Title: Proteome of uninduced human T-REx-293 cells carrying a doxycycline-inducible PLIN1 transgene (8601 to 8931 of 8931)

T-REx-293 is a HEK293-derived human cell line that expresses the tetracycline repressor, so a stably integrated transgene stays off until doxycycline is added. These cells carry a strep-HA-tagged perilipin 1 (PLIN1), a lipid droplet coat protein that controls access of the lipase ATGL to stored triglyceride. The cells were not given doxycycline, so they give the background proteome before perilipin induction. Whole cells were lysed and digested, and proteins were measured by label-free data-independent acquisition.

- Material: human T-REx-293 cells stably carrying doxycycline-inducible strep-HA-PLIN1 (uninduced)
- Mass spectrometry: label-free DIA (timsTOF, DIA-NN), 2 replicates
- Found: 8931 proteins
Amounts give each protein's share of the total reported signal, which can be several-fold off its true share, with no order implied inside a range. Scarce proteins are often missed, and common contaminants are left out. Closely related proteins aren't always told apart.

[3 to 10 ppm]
- ACSL6
- AFF3
- AKAP5
- AMOTL2
- ANTXR2
- BAHCC1
- BMPR2
- C11orf96
- CCDC120
- CDKN1A
- CDKN1B
- CEP295
- CGREF1
- CLUAP1
- CPEB3
- CRACR2A
- CRIP2
- DBF4
- DENND1B
- DPY30
- DPYD
- DUSP16
- E2F7
- ELL3
- ERCC8
- FA2H
- FADS3
- FAM114A1
- FAM161A
- FERRY3
- FOXP2
- GLMP
- GPX3
- GUCY1A1
- HOXB4
- IER2
- IL1RAP
- IPP
- JMJD7
- LAMA3
- MAGEC2
- MAPK6
- MEX3B
- Mgu
- MIB2
- MIPOL1
- MSANTD2
- MTCL3
- MYORG
- MYPOP
- NBDY
- NEK6
- NHS
- NINL
- NOL3
- NOVA2
- NPEPL1
- NXT2
- OGDHL
- OGFOD2
- PDE8B
- PFKFB4
- PGAP6
- PLEKHA2
- PLXNB1
- PMS2CL
- POLK
- PRKAG2
- PROS1
- PSMB9
- RAB3IL1
- RADIL
- RAP1GAP2
- RBKS
- RNF168
- SAGE1
- SDHAF4
- SFXN5
- SHARPIN
- SHFL
- SHROOM1
- SLC25A42
- SLX4IP
- SNRK
- SOX13
- SPATA31C1
- SPRING1
- SREBF1
- SSH2
- SSH3
- STRADB
- STX11
- STXBP6
- SYNPO
- TBCK
- TEP1
- TEPSIN
- THRA
- TIMM10B
- TLE4
- TPPP3
- TRAPPC6A
- UBXN2B
- UMAD1
- VCPKMT
- WT1
- ZBTB34
- ZBTB5
- ZDHHC12
- ZFP37
- ZHX3
- ZNF185
- ZNF212
- ZNF529
- ZNF552
- ZNF566
- ZNF606
- ZSCAN12

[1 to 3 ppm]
- ABHD4
- ABHD8
- ADAMTS13
- AFG1L
- AKR1C2/AKR1C1
- ALDH1A1
- ANKRD39
- ARHGEF17
- ARHGEF35/ARHGEF5
- ARL4A
- ASAP3
- BARX2
- BICRAL
- BTBD7
- C22orf39
- C2CD2
- C2orf88
- C6orf136
- CARD10
- CARD6
- CC2D2A
- CDC42BPG
- CDCP1
- CDON
- CEND1
- CEP68
- CFAP418
- CITED2
- CLMP
- CNTLN
- COL6A2
- COL7A1
- COL9A1
- CYB5D2
- DALRD3
- DGKQ
- E2F8
- EEF2KMT
- ERMAP
- FAM111A
- FAM174A
- FAM219B
- FAM222B
- FASTK
- FAT4
- FBXL14
- FOSL2
- FRAT2
- FYB1
- GABPB2
- GBP2
- GLI4
- GPATCH3
- GRAMD1B
- HMGXB3
- HSPB8
- HTRA1
- HYKK
- ICA1
- IFIT3
- IFITM3
- IL3RA
- IMUP
- INO80D
- INPP4B
- INTU
- ITGB8
- KCNK1
- KCTD20
- KDELR1
- KDM4C
- KLHL23
- KLHL36
- KMT2E
- KMT5B
- LGR5
- LRRC8B
- MAOB
- MARK4
- MCPH1
- METTL25B
- MITF
- MTURN
- MUC16
- MYPN
- NAB2
- NAIF1
- NDUFAF8
- NEIL1
- NFATC2
- NKD2
- NMU
- NOL4L
- NPHP1
- NTAQ1
- NUDT22
- NYAP2
- OLR1
- OPHN1
- OTUD1
- OXLD1
- PCDHGA9
- PCDHGB5
- PCOLCE2
- PDE3A
- PDZRN3
- PHF1
- PIK3CD
- PIM2
- PKIB
- PLCD1
- POC1A
- POLR1H
- PPP1R16A
- PPP2R3A
- PPRC1
- PRDM6
- PREX1
- PTPN18
- PTPRE
- RAB9B
- RAPGEF5
- RARA
- RBBP8
- RBM48
- RENBP
- RGL2
- RGN
- RILP
- RNF11
- RNFT2
- RTN4R
- S100A14
- SEL1L3
- SEMA6D
- SH3BGRL2
- SH3BP2
- SH3BP5L
- SLC25A35
- SLC35F5
- SNAP91
- SNAPC5
- SNX16
- SOX5/SOX6
- SP4
- SPHK1
- SPIDR
- SPPL2A
- SRGAP3
- SSX2
- STAT6
- STON1
- STS
- SUPT4H1
- TAF11
- TAF4B
- TANK
- TBC1D14
- TBC1D2
- TFDP2
- THAP10
- THEMIS2
- TIAM2
- TK2
- TLNRD1
- TM2D3
- TMC6
- TMCO4
- TMEM219
- TNFAIP1
- TRERF1
- TRIB3
- TRIM37
- TRPV2
- TSTD2
- TUBB1
- TUSC1
- TXNIP
- UBA7
- UBE2L6
- WDR53
- WWC1
- ZBTB4
- ZFPM2
- ZMIZ1
- ZMYND19
- ZNF286B/ZNF286A
- ZNF391
- ZNF407
- ZNF620
- ZNF772
- ZNF777
- ZNF84
- ZSCAN5A
- ZSWIM9
- ZXDB

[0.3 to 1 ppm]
- ABHD15
- CASP9
- CHST7
- CYB5R2
- FANCC
- FBXW2
- H1-1
- ID1
- NRIP1
- POC1B
- SMOX
- SOX12
- TFEB
- TMEM87B
- UNC13D
- ZNF136
- ZNF551